Title: Trx2, Thioredoxin-2, Drosophila melanogaster

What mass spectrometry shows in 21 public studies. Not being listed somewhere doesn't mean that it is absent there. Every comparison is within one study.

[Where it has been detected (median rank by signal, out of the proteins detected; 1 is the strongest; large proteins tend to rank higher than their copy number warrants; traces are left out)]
• preblastoderm embryo extract  #54 of 2500 (1 study)
• S2 cells  #110 of 1400 (1 study)
• larva  #240 of 5100 (2 studies, 170 to 320)
• S2 cells (Drosophila melanogaster with Cricket paralysis virus)  #130 of 1400 (1 study)
• embryo  #190 of 1600 (1 study)
• head  #390 of 4600 (4 studies, 200 to 740)
• whole body  #520 of 3100 (3 studies, 400 to 990)
• female reproductive tract  #390 of 1700 (1 study)
• prepupa  #820 of 6900 (1 study)
• S2R+ cells  #770 of 4200 (1 study)
• male accessory gland  #540 of 1500 (1 study)
• midgut  #820 of 1900 (2 studies, 760 to 880)
• testis  #1600 of 5700 (1 study)
• flight muscle  #1200 of 2200 (1 study)

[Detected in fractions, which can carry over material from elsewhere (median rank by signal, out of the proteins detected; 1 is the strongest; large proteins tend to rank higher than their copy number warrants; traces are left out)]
• L2-4 cells, cytoplasm  #81 of 3300 (1 study)
• L2-4 cells, membranes  #120 of 3900 (1 study)
• L2-4 cells, soluble nuclear extract  #180 of 3800 (1 study)
• L2-4 cells, chromatin  #260 of 3400 (1 study)
• L2-4 cells, final pellet  #450 of 3300 (1 study)
• brain, mitochondria  #480 of 2000 (1 study)
• S2 cells, lipid droplets  #1200 of 4100 (1 study)

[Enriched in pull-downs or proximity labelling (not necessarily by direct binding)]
• cytosolic V5-TurboID vs lacZ without TurboID, in NeutrAvidin pull-downs of biotinylated proteins from fat body of Drosophila melanogaster larvae 0 h after wing imaginal disc ablation: 13x (n=3)